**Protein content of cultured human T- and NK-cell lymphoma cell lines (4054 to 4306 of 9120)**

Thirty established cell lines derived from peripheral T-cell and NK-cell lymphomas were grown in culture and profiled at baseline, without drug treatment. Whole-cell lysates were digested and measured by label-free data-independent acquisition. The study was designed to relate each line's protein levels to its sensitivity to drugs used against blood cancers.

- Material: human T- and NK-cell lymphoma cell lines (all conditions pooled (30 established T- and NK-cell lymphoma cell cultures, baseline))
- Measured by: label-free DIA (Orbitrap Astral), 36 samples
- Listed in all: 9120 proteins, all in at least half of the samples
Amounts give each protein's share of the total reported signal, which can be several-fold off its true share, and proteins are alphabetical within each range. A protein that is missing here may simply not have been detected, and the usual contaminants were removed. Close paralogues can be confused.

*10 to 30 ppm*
ACSF3; ADAM10; AGAP2; AKT1S1; ALK; ALOX5AP; AMDHD2; AMPD3; ANKRD10; ANKRD54; APLF; ARHGAP27; ARHGAP32; ARL5B; ATG5; BATF3; BCS1L; BIN1; BLOC1S5; BORCS6; BRAF; BRD1; BRPF1; C12orf57; C1orf50; CALCOCO2.
CAMK1; CCDC86; CCNL1; CD163; CD46; CD5; CD55; CDC20; CDK4; CDKAL1; CELF2; CENPU; CEP55; CERS6; CGGBP1; CHTOP; CIT; CIZ1; CLN5; CNOT4; COG1; COG3; COX19; CPNE3; CYC1; DAB2IP.
DAP; DCAF16; DERPC; DKK1; DMAP1; DNA2; DNAJB12; DNAJC1; DNAJC17; DPH2; DROSHA; EDEM3; EEF1AKMT2; EHBP1; EIF4ENIF1; ELL; EMC8; ERCC1; ESPL1; FAM118B; FAM76B; FBXO3; FCHO1; FHL3; FLI1; FPGS.
FRA10AC1; GALNT7; GCA; GCC1; GNG2; GTF2H1; GTF2H3; GTF3A; GTSE1; GYG1; HACD3; HACL1; HDHD3; HES1; HLTF; HSCB; ICAM2; ICAM3; IL18R1; INCENP; ING5; INPP5B; JAK3; KAT7; KATNA1; KDM5B.
KIF13B; KIF1B; LAMC1; LIMCH1; LMNB2; LONRF3; LRRC42; LYSMD2; MAP4K5; MAPK9; MARK3; MED10; MED27; MIA3; MINK1; MIOS; MLF2; MOB2; MORC3; MPHOSPH10; MRPL27; MRPL48; MRPS14; MSH4; MTO1; MTRR.
MZT1; NAA16; NAF1; NBDY; NCSTN; NDUFA4; NDUFB11; NFATC2IP; NIBAN2; NIPA1; NKTR; NOA1; NOL6; NRF1; NSD3; NSMCE1; NSMCE2; NSUN6; NUCKS1; OBI1; OS9; PARP14; PAXBP1; PC; PCBD2; PCLO.
PCYOX1L; PEX5; PFKFB3; PHF10; PHKB; PIGT; PIK3CB; PINX1; POLG; PPP4R4; PTEN; PTPN13; PTPN9; PXN; PYGL; RAB39A; RAB43; RACGAP1; RAD51C; RALGAPB; RCOR1; RIOX1; RIPK2; RNASET2; RNF14; RPF2.
RRP7A; SAC3D1; SASH3; SCAF11; SDCBP; SDF2; SDHAF2; SEC11C; SEPHS2; SERPINB8; SETD1A; SFI1; SFT2D2; SGF29; SKP2; SLAIN2; SLC25A3; SLC38A1; SLFN5; SLTM; SMAD4; SP110; SPIN1; SPTY2D1; STRBP; STX18.
STX6; TAF10; TBC1D22A; TBC1D2B; TBP; TESC; TIPIN; TMEM167B; TMEM87A; TNRC6B; TOMM70; TOP3A; TOPBP1; TP53BP2; TRIM24; TRIP10; TRIT1; TSEN54; TSPYL2; TTF2; TUBB4A; UEVLD; UIMC1; URB1; UTP6; UXT.
VAMP8; VDAC2; VPS39; VTI1B; WDR74; XIAP; YBEY; YIPF5; YTHDC2; ZC3H7A; ZCCHC3; ZCRB1; ZFAND5; ZHX2; ZNF195; ZNF326; ZNF687; ZNF830; ZNHIT3.